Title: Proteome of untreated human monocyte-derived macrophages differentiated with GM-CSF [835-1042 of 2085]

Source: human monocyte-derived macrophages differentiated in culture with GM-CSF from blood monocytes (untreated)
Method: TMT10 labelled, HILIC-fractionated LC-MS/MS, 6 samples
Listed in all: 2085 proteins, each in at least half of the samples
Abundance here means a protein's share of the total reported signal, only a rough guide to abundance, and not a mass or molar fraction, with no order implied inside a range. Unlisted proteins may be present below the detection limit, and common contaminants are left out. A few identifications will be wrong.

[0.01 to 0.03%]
{"gene": "ABCE1", "protein id": "P61221", "protein": "ATP-binding cassette sub-family E member 1"}
{"gene": "ABI1/ABI2", "protein id": "Q8IZP0", "protein": "Abl interactor 1"}
{"gene": "ABR", "protein id": "Q12979", "protein": "Active breakpoint cluster region-related protein"}
{"gene": "ACOT7", "protein id": "O00154", "protein": "Cytosolic acyl coenzyme A thioester hydrolase"}
{"gene": "ACOT9", "protein id": "Q9Y305", "protein": "Acyl-coenzyme A thioesterase 9, mitochondrial"}
{"gene": "ACP5", "protein id": "P13686", "protein": "Tartrate-resistant acid phosphatase type 5"}
{"gene": "ADA2", "protein id": "Q9NZK5", "protein": "Adenosine deaminase 2"}
{"gene": "AHCYL1/AHCYL2", "protein id": "O43865", "protein": "S-adenosylhomocysteine hydrolase-like protein 1"}
{"gene": "AHSA1", "protein id": "O95433", "protein": "Activator of 90 kDa heat shock protein ATPase homolog 1"}
{"gene": "AIMP1", "protein id": "Q12904", "protein": "Aminoacyl tRNA synthase complex-interacting multifunctional protein 1"}
{"gene": "ALDH3A2", "protein id": "P51648", "protein": "Aldehyde dehydrogenase family 3 member A2"}
{"gene": "AP2A2", "protein id": "O94973", "protein": "AP-2 complex subunit alpha-2"}
{"gene": "AP3B1", "protein id": "O00203", "protein": "AP-3 complex subunit beta-1"}
{"gene": "APBB1IP", "protein id": "Q7Z5R6", "protein": "Amyloid beta A4 precursor protein-binding family B member 1-interacting protein"}
{"gene": "ARL6IP5", "protein id": "O75915", "protein": "PRA1 family protein 3"}
{"gene": "ATP5MG", "protein id": "O75964", "protein": "ATP synthase F(0) complex subunit g, mitochondrial"}
{"gene": "B2M", "protein id": "P61769", "protein": "Beta-2-microglobulin"}
{"gene": "C5AR1", "protein id": "P21730", "protein": "C5a anaphylatoxin chemotactic receptor 1"}
{"gene": "CAMK2D", "protein id": "Q13557", "protein": "Calcium/calmodulin-dependent protein kinase type II subunit delta"}
{"gene": "CBX3", "protein id": "Q13185", "protein": "Chromobox protein homolog 3"}
{"gene": "CCDC6", "protein id": "Q16204", "protein": "Coiled-coil domain-containing protein 6"}
{"gene": "CD36", "protein id": "P16671", "protein": "Platelet glycoprotein 4"}
{"gene": "CD63", "protein id": "P08962", "protein": "CD63 antigen"}
{"gene": "CD74", "protein id": "P04233", "protein": "HLA class II histocompatibility antigen gamma chain"}
{"gene": "CDK5RAP3", "protein id": "Q96JB5", "protein": "CDK5 regulatory subunit-associated protein 3"}
{"gene": "CDV3", "protein id": "Q9UKY7", "protein": "Protein CDV3 homolog"}
{"gene": "CFB", "protein id": "P00751", "protein": "Complement factor B"}
{"gene": "CHCHD3", "protein id": "Q9NX63", "protein": "MICOS complex subunit MIC19"}
{"gene": "CHP1", "protein id": "Q99653", "protein": "Calcineurin B homologous protein 1"}
{"gene": "CLTB", "protein id": "P09497", "protein": "Clathrin light chain B"}
{"gene": "CLU", "protein id": "P10909", "protein": "Clusterin"}
{"gene": "COPZ1", "protein id": "P61923", "protein": "Coatomer subunit zeta-1"}
{"gene": "CSK", "protein id": "P41240", "protein": "Tyrosine-protein kinase CSK"}
{"gene": "CSNK2A1/CSNK2A3", "protein id": "P68400", "protein": "Casein kinase II subunit alpha"}
{"gene": "CTSH", "protein id": "P09668", "protein": "Pro-cathepsin H"}
{"gene": "CYBA", "protein id": "P13498", "protein": "Cytochrome b-245 light chain"}
{"gene": "DDB1", "protein id": "Q16531", "protein": "DNA damage-binding protein 1"}
{"gene": "DDX19A/DDX19B", "protein id": "Q9NUU7", "protein": "ATP-dependent RNA helicase DDX19A"}
{"gene": "DLST", "protein id": "P36957", "protein": "Dihydrolipoyllysine-residue succinyltransferase component of 2-oxoglutarate dehydrogenase complex, mitochondrial"}
{"gene": "DNAJA2", "protein id": "O60884", "protein": "DnaJ homolog subfamily A member 2"}
{"gene": "DNAJC3", "protein id": "Q13217", "protein": "DnaJ homolog subfamily C member 3"}
{"gene": "DNAJC7", "protein id": "Q99615", "protein": "DnaJ homolog subfamily C member 7"}
{"gene": "DNAJC8", "protein id": "O75937", "protein": "DnaJ homolog subfamily C member 8"}
{"gene": "ECH1", "protein id": "Q13011", "protein": "Delta(3,5)-Delta(2,4)-dienoyl-CoA isomerase, mitochondrial"}
{"gene": "ECHDC1", "protein id": "Q9NTX5", "protein": "Ethylmalonyl-CoA decarboxylase"}
{"gene": "ECHS1", "protein id": "P30084", "protein": "Enoyl-CoA hydratase, mitochondrial"}
{"gene": "EFTUD2", "protein id": "Q15029", "protein": "116 kDa U5 small nuclear ribonucleoprotein component"}
{"gene": "EHD1", "protein id": "Q9H4M9", "protein": "EH domain-containing protein 1"}
{"gene": "EIF2A", "protein id": "Q9BY44", "protein": "Eukaryotic translation initiation factor 2A"}
{"gene": "EIF3G", "protein id": "O75821", "protein": "Eukaryotic translation initiation factor 3 subunit G"}
{"gene": "EIF3J", "protein id": "O75822", "protein": "Eukaryotic translation initiation factor 3 subunit J"}
{"gene": "ELOC", "protein id": "Q15369", "protein": "Elongin-C"}
{"gene": "EMC1", "protein id": "Q8N766", "protein": "ER membrane protein complex subunit 1"}
{"gene": "FDX1", "protein id": "P10109", "protein": "Adrenodoxin, mitochondrial"}
{"gene": "FKBP3", "protein id": "Q00688", "protein": "Peptidyl-prolyl cis-trans isomerase FKBP3"}
{"gene": "GAA", "protein id": "P10253", "protein": "Lysosomal alpha-glucosidase"}
{"gene": "GABARAP/GABARAPL1", "protein id": "O95166", "protein": "Gamma-aminobutyric acid receptor-associated protein"}
{"gene": "GBP2", "protein id": "P32456", "protein": "Guanylate-binding protein 2"}
{"gene": "GGCT", "protein id": "O75223", "protein": "Gamma-glutamylcyclotransferase"}
{"gene": "GIMAP4", "protein id": "Q9NUV9", "protein": "GTPase IMAP family member 4"}
{"gene": "GLG1", "protein id": "Q92896", "protein": "Golgi apparatus protein 1"}
{"gene": "GLO1", "protein id": "Q04760", "protein": "Lactoylglutathione lyase"}
{"gene": "GNS", "protein id": "P15586", "protein": "N-acetylglucosamine-6-sulfatase"}
{"gene": "GOT1", "protein id": "P17174", "protein": "Aspartate aminotransferase, cytoplasmic"}
{"gene": "GPAT3", "protein id": "Q53EU6", "protein": "Glycerol-3-phosphate acyltransferase 3"}
{"gene": "GPD1", "protein id": "P21695", "protein": "Glycerol-3-phosphate dehydrogenase [NAD(+)], cytoplasmic"}
{"gene": "GPX4", "protein id": "P36969", "protein": "Phospholipid hydroperoxide glutathione peroxidase GPX4"}
{"gene": "GSTM4/GSTM1/GSTM5", "protein id": "Q03013", "protein": "Glutathione S-transferase Mu 4"}
{"gene": "H1-3", "protein id": "P16402", "protein": "Histone H1.3"}
{"gene": "HARS1", "protein id": "P12081", "protein": "Histidine--tRNA ligase, cytoplasmic"}
{"gene": "HIBADH", "protein id": "P31937", "protein": "3-hydroxyisobutyrate dehydrogenase, mitochondrial"}
{"gene": "HINT2", "protein id": "Q9BX68", "protein": "Adenosine 5'-monophosphoramidase HINT2"}
{"gene": "HMGB2", "protein id": "P26583", "protein": "High mobility group protein B2"}
{"gene": "HNMT", "protein id": "P50135", "protein": "Histamine N-methyltransferase"}
{"gene": "HNRNPF", "protein id": "P52597", "protein": "Heterogeneous nuclear ribonucleoprotein F"}
{"gene": "IDH3A", "protein id": "P50213", "protein": "Isocitrate dehydrogenase [NAD] subunit alpha, mitochondrial"}
{"gene": "IDI1", "protein id": "Q13907", "protein": "Isopentenyl-diphosphate Delta-isomerase 1"}
{"gene": "IFI30", "protein id": "P13284", "protein": "Gamma-interferon-inducible lysosomal thiol reductase"}
{"gene": "ILVBL", "protein id": "A1L0T0", "protein": "2-hydroxyacyl-CoA lyase 2"}
{"gene": "INF2", "protein id": "Q27J81", "protein": "Inverted formin-2"}
{"gene": "IPO5", "protein id": "O00410", "protein": "Importin-5"}
{"gene": "IST1", "protein id": "P53990", "protein": "IST1 homolog"}
{"gene": "ITGAL", "protein id": "P20701", "protein": "Integrin alpha-L"}
{"gene": "KIAA0930", "protein id": "Q6ICG6", "protein": "Uncharacterized protein KIAA0930"}
{"gene": "LAMTOR1", "protein id": "Q6IAA8", "protein": "Ragulator complex protein LAMTOR1"}
{"gene": "LPCAT2", "protein id": "Q7L5N7", "protein": "Lysophosphatidylcholine acyltransferase 2"}
{"gene": "LPL", "protein id": "P06858", "protein": "Lipoprotein lipase"}
{"gene": "LPXN", "protein id": "O60711", "protein": "Leupaxin"}
{"gene": "LYZ", "protein id": "P61626", "protein": "Lysozyme C"}
{"gene": "MAT2B", "protein id": "Q9NZL9", "protein": "Methionine adenosyltransferase 2 subunit beta"}
{"gene": "MESD", "protein id": "Q14696", "protein": "LRP chaperone MESD"}
{"gene": "MGLL", "protein id": "Q99685", "protein": "Monoglyceride lipase"}
{"gene": "MGST3", "protein id": "O14880", "protein": "Glutathione S-transferase 3, mitochondrial"}
{"gene": "MMP9", "protein id": "P14780", "protein": "Matrix metalloproteinase-9"}
{"gene": "MPP1", "protein id": "Q00013", "protein": "55 kDa erythrocyte membrane protein"}
{"gene": "MT-CO2", "protein id": "P00403", "protein": "Cytochrome c oxidase subunit 2"}
{"gene": "MTPN", "protein id": "P58546", "protein": "Myotrophin"}
{"gene": "MYDGF", "protein id": "Q969H8", "protein": "Myeloid-derived growth factor"}
{"gene": "MYH14", "protein id": "Q7Z406", "protein": "Myosin-14"}
{"gene": "MYO1E", "protein id": "Q12965", "protein": "Unconventional myosin-Ie"}
{"gene": "NAA50", "protein id": "Q9GZZ1", "protein": "N-alpha-acetyltransferase 50"}
{"gene": "NCF4", "protein id": "Q15080", "protein": "Neutrophil cytosol factor 4"}
{"gene": "NDUFAB1", "protein id": "O14561", "protein": "Acyl carrier protein, mitochondrial"}
{"gene": "NDUFS3", "protein id": "O75489", "protein": "NADH dehydrogenase [ubiquinone] iron-sulfur protein 3, mitochondrial"}
{"gene": "NIPSNAP3A", "protein id": "Q9UFN0", "protein": "Protein NipSnap homolog 3A"}
{"gene": "NME1", "protein id": "P15531", "protein": "Nucleoside diphosphate kinase A"}
{"gene": "NPC2", "protein id": "P61916", "protein": "NPC intracellular cholesterol transporter 2"}
{"gene": "NPLOC4", "protein id": "Q8TAT6", "protein": "Nuclear protein localization protein 4 homolog"}
{"gene": "NQO1", "protein id": "P15559", "protein": "NAD(P)H dehydrogenase [quinone] 1"}
{"gene": "NUDC", "protein id": "Q9Y266", "protein": "Nuclear migration protein nudC"}
{"gene": "OAT", "protein id": "P04181", "protein": "Ornithine aminotransferase, mitochondrial"}
{"gene": "OCIAD1", "protein id": "Q9NX40", "protein": "OCIA domain-containing protein 1"}
{"gene": "PAFAH1B1", "protein id": "P43034", "protein": "Platelet-activating factor acetylhydrolase IB subunit beta"}
{"gene": "PARP4", "protein id": "Q9UKK3", "protein": "Protein mono-ADP-ribosyltransferase PARP4"}
{"gene": "PCBP2", "protein id": "Q15366", "protein": "Poly(rC)-binding protein 2"}
{"gene": "PHPT1", "protein id": "Q9NRX4", "protein": "14 kDa phosphohistidine phosphatase"}
{"gene": "PITPNB", "protein id": "P48739", "protein": "Phosphatidylinositol transfer protein beta isoform"}
{"gene": "PLBD1", "protein id": "Q6P4A8", "protein": "Phospholipase B-like 1"}
{"gene": "PLD3", "protein id": "Q8IV08", "protein": "5'-3' exonuclease PLD3"}
{"gene": "PPP1R7", "protein id": "Q15435", "protein": "Protein phosphatase 1 regulatory subunit 7"}
{"gene": "PPT1", "protein id": "P50897", "protein": "Palmitoyl-protein thioesterase 1"}
{"gene": "PRKAR2A", "protein id": "P13861", "protein": "cAMP-dependent protein kinase type II-alpha regulatory subunit"}
{"gene": "PRKCA", "protein id": "P17252", "protein": "Protein kinase C alpha type"}
{"gene": "PRMT1", "protein id": "Q99873", "protein": "Protein arginine N-methyltransferase 1"}
{"gene": "PRPF19", "protein id": "Q9UMS4", "protein": "Pre-mRNA-processing factor 19"}
{"gene": "PRRC1", "protein id": "Q96M27", "protein": "Protein PRRC1"}
{"gene": "PSMA1", "protein id": "P25786", "protein": "Proteasome subunit alpha type-1"}
{"gene": "PSMA4", "protein id": "P25789", "protein": "Proteasome subunit alpha type-4"}
{"gene": "PSMD4", "protein id": "P55036", "protein": "26S proteasome non-ATPase regulatory subunit 4"}
{"gene": "PSMD7", "protein id": "P51665", "protein": "26S proteasome non-ATPase regulatory subunit 7"}
{"gene": "PSMD8", "protein id": "P48556", "protein": "26S proteasome non-ATPase regulatory subunit 8"}
{"gene": "PSME3", "protein id": "P61289", "protein": "Proteasome activator complex subunit 3"}
{"gene": "PTPA", "protein id": "Q15257", "protein": "Serine/threonine-protein phosphatase 2A activator"}
{"gene": "PTPN1", "protein id": "P18031", "protein": "Tyrosine-protein phosphatase non-receptor type 1"}
{"gene": "RAB11FIP1", "protein id": "Q6WKZ4", "protein": "Rab11 family-interacting protein 1"}
{"gene": "RANBP1", "protein id": "P43487", "protein": "Ran-specific GTPase-activating protein"}
{"gene": "RBBP4", "protein id": "Q09028", "protein": "Histone-binding protein RBBP4"}
{"gene": "RECQL", "protein id": "P46063", "protein": "ATP-dependent DNA helicase Q1"}
{"gene": "REEP5", "protein id": "Q00765", "protein": "Receptor expression-enhancing protein 5"}
{"gene": "RMDN3", "protein id": "Q96TC7", "protein": "Regulator of microtubule dynamics protein 3"}
{"gene": "RNF213", "protein id": "Q63HN8", "protein": "E3 ubiquitin-protein ligase RNF213"}
{"gene": "RP2", "protein id": "O75695", "protein": "Protein XRP2"}
{"gene": "RPL14", "protein id": "P50914", "protein": "Large ribosomal subunit protein eL14"}
{"gene": "RPL15", "protein id": "P61313", "protein": "Large ribosomal subunit protein eL15"}
{"gene": "RPL18A", "protein id": "Q02543", "protein": "Large ribosomal subunit protein eL20"}
{"gene": "RPL22", "protein id": "P35268", "protein": "Large ribosomal subunit protein eL22"}
{"gene": "RPL23A", "protein id": "P62750", "protein": "Large ribosomal subunit protein uL23"}
{"gene": "RPL26/RPL26L1", "protein id": "P61254", "protein": "Large ribosomal subunit protein uL24"}
{"gene": "RPL28", "protein id": "P46779", "protein": "Large ribosomal subunit protein eL28"}
{"gene": "RPL35A", "protein id": "P18077", "protein": "Large ribosomal subunit protein eL33"}
{"gene": "RPL8", "protein id": "P62917", "protein": "Large ribosomal subunit protein uL2"}
{"gene": "RPLP1", "protein id": "P05386", "protein": "Large ribosomal subunit protein P1"}
{"gene": "RPS13", "protein id": "P62277", "protein": "Small ribosomal subunit protein uS15"}
{"gene": "RPS16", "protein id": "P62249", "protein": "Small ribosomal subunit protein uS9"}
{"gene": "RPS20", "protein id": "P60866", "protein": "Small ribosomal subunit protein uS10"}
{"gene": "RPS25", "protein id": "P62851", "protein": "Small ribosomal subunit protein eS25"}
{"gene": "RPS6KA3", "protein id": "P51812", "protein": "Ribosomal protein S6 kinase alpha-3"}
{"gene": "RTCB", "protein id": "Q9Y3I0", "protein": "RNA-splicing ligase RtcB homolog"}
{"gene": "RTN1", "protein id": "Q16799", "protein": "Reticulon-1"}
{"gene": "RUVBL1", "protein id": "Q9Y265", "protein": "RuvB-like 1"}
{"gene": "S100A9", "protein id": "P06702", "protein": "Protein S100-A9"}
{"gene": "SCD", "protein id": "O00767", "protein": "Stearoyl-CoA desaturase"}
{"gene": "SDSL", "protein id": "Q96GA7", "protein": "Serine dehydratase-like"}
{"gene": "SEC11A", "protein id": "P67812", "protein": "Signal peptidase complex catalytic subunit SEC11A"}
{"gene": "SEC63", "protein id": "Q9UGP8", "protein": "Translocation protein SEC63 homolog"}
{"gene": "SETD3", "protein id": "Q86TU7", "protein": "Actin-histidine N-methyltransferase"}
{"gene": "SF1", "protein id": "Q15637", "protein": "Splicing factor 1"}
{"gene": "SF3A1", "protein id": "Q15459", "protein": "Splicing factor 3A subunit 1"}
{"gene": "SKAP2", "protein id": "O75563", "protein": "Src kinase-associated phosphoprotein 2"}
{"gene": "SLC1A5", "protein id": "Q15758", "protein": "Neutral amino acid transporter B(0)"}
{"gene": "SMS", "protein id": "P52788", "protein": "Spermine synthase"}
{"gene": "SNRPA", "protein id": "P09012", "protein": "U1 small nuclear ribonucleoprotein A"}
{"gene": "SOD1", "protein id": "P00441", "protein": "Superoxide dismutase [Cu-Zn]"}
{"gene": "SPCS2", "protein id": "Q15005", "protein": "Signal peptidase complex subunit 2"}
{"gene": "SPCS3", "protein id": "P61009", "protein": "Signal peptidase complex subunit 3"}
{"gene": "STK24", "protein id": "Q9Y6E0", "protein": "Serine/threonine-protein kinase 24"}
{"gene": "STK4", "protein id": "Q13043", "protein": "Serine/threonine-protein kinase 4"}
{"gene": "STX12", "protein id": "Q86Y82", "protein": "Syntaxin-12"}
{"gene": "SUCLA2", "protein id": "Q9P2R7", "protein": "Succinate--CoA ligase [ADP-forming] subunit beta, mitochondrial"}
{"gene": "SUCLG1", "protein id": "P53597", "protein": "Succinate--CoA ligase [ADP/GDP-forming] subunit alpha, mitochondrial"}
{"gene": "SWAP70", "protein id": "Q9UH65", "protein": "Switch-associated protein 70"}
{"gene": "TAF15", "protein id": "Q92804", "protein": "TATA-binding protein-associated factor 2N"}
{"gene": "TBC1D2", "protein id": "Q9BYX2", "protein": "TBC1 domain family member 2A"}
{"gene": "TECR", "protein id": "Q9NZ01", "protein": "Very-long-chain enoyl-CoA reductase"}
{"gene": "TIMM50", "protein id": "Q3ZCQ8", "protein": "Mitochondrial import inner membrane translocase subunit TIM50"}
{"gene": "TMED9", "protein id": "Q9BVK6", "protein": "Transmembrane emp24 domain-containing protein 9"}
{"gene": "TMPO", "protein id": "P42167", "protein": "Lamina-associated polypeptide 2, isoforms beta/gamma"}
{"gene": "TOM1", "protein id": "O60784", "protein": "Target of Myb1 membrane trafficking protein"}
{"gene": "TOMM40", "protein id": "O96008", "protein": "Mitochondrial import receptor subunit TOM40 homolog"}
{"gene": "TOR1AIP1", "protein id": "Q5JTV8", "protein": "Torsin-1A-interacting protein 1"}
{"gene": "TPD52L2", "protein id": "O43399", "protein": "Tumor protein D54"}
{"gene": "TPMT", "protein id": "P51580", "protein": "Thiopurine S-methyltransferase"}
{"gene": "TTLL12", "protein id": "Q14166", "protein": "Tubulin--tyrosine ligase-like protein 12"}
{"gene": "TUBA4A", "protein id": "P68366", "protein": "Tubulin alpha-4A chain"}
{"gene": "TUBB4A", "protein id": "P04350", "protein": "Tubulin beta-4A chain"}
{"gene": "TXNDC12", "protein id": "O95881", "protein": "Thioredoxin domain-containing protein 12"}
{"gene": "TXNDC5", "protein id": "Q8NBS9", "protein": "Thioredoxin domain-containing protein 5"}
{"gene": "TXNL1", "protein id": "O43396", "protein": "Thioredoxin-like protein 1"}
{"gene": "TYROBP", "protein id": "O43914", "protein": "TYRO protein tyrosine kinase-binding protein"}
{"gene": "UBQLN1", "protein id": "Q9UMX0", "protein": "Ubiquilin-1"}
{"gene": "UCHL1", "protein id": "P09936", "protein": "Ubiquitin carboxyl-terminal hydrolase isozyme L1"}
{"gene": "UFM1", "protein id": "P61960", "protein": "Ubiquitin-fold modifier 1"}
{"gene": "UQCRB", "protein id": "P14927", "protein": "Cytochrome b-c1 complex subunit 7"}
{"gene": "UTRN", "protein id": "P46939", "protein": "Utrophin"}
{"gene": "VPS29", "protein id": "Q9UBQ0", "protein": "Vacuolar protein sorting-associated protein 29"}
{"gene": "VPS4B", "protein id": "O75351", "protein": "Vacuolar protein sorting-associated protein 4B"}
{"gene": "WASF2", "protein id": "Q9Y6W5", "protein": "Actin-binding protein WASF2"}
{"gene": "WASHC4", "protein id": "Q2M389", "protein": "WASH complex subunit 4"}